Glycine max FG2 – UDP-glycosyltransferase 79A6 [I1LCI8]

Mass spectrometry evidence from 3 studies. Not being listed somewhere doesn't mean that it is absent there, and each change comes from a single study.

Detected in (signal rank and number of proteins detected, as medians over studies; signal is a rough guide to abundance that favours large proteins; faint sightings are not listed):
  leaf; rank 1100 of 4500 (2 studies, 560 to 1600)
  root; rank 1800 of 5500 (1 study)

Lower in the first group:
  first trifoliate leaves of soybean (Williams 82) seedlings grown hydroponically | low phosphate vs high phosphate | 1.5-fold (n=3)